Title: Tgoln2 (Trans-Golgi network integral membrane protein 2) in Mus musculus

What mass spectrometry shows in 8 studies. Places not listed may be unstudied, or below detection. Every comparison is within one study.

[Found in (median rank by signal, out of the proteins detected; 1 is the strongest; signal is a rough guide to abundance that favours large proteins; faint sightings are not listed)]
- large intestine [no. 2500 of 7300 (1 study)]
- KP-1 cells [no. 1900 of 3600 (1 study)]
- KPK cells [no. 1900 of 3700 (1 study)]
- small intestine [no. 2800 of 5200 (1 study)]
- spermatogonia [no. 3000 of 4600 (1 study)]
- mammary xenograft tumor (Homo sapiens with Mus musculus) [no. 4100 of 8100 (1 study)]
- gonadal adipose tissue [no. 3800 of 6400 (1 study)]
- subcutaneous white adipose tissue [no. 3800 of 6100 (1 study)]
- striatum [no. 4600 of 8800 (1 study)]
- kidney [no. 4000 of 5900 (1 study)]
- lung [no. 4400 of 7000 (1 study)]

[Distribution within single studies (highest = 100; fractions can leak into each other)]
- large intestine 100, small intestine 66, subcutaneous white adipose tissue 52, gonadal adipose tissue 51, down to spleen 28

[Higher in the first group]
- quizartinib (24 h) vs untreated [mouse Ba/F3 cells expressing FLT3-ITD with the insertion in the juxtamembrane domain]: 2.1x (n=4)
- Slc33a1 knockout with empty vector vs Slc33a1 cDNA add-back [Slc33a1 knockout KPK mouse lung cancer cells]: 2.6x (n=3)

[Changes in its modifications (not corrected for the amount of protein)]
- S220 phosphorylation (Q62314): 450 mOsm/l medium vs 350 mOsm/l control, both at 37 °C [quiescent primary lung fibroblasts from mice, grown to confluence in culture]: 1.4x higher (n=2)
- S240 phosphorylation (Q62314): 32 °C vs 37 °C, both in 350 mOsm/l medium [quiescent primary lung fibroblasts from mice, grown to confluence in culture]: 1.6x higher (n=2)
- S276 phosphorylation (Q62314): chronic insulin vs untreated, both insulin-stimulated [mouse 3T3-L1 adipocytes differentiated in culture]: 2.3x higher (n=4)
- S277 phosphorylation (Q62314): chronic insulin vs untreated, both insulin-stimulated [mouse 3T3-L1 adipocytes differentiated in culture]: 12x higher (n=4)
- S278 phosphorylation (Q62314): insulin (100 nM, 10 min) vs no insulin, in antimycin A-treated cells [mouse 3T3-L1 adipocytes differentiated in culture]: 3.4x lower (n=4)
- T284 phosphorylation (Q62314): chronic insulin vs untreated, both insulin-stimulated [mouse 3T3-L1 adipocytes differentiated in culture]: 3.1x lower (n=4)
- T284 phosphorylation (Q62314): dexamethasone vs untreated, both insulin-stimulated [mouse 3T3-L1 adipocytes differentiated in culture]: 2.9x lower (n=4)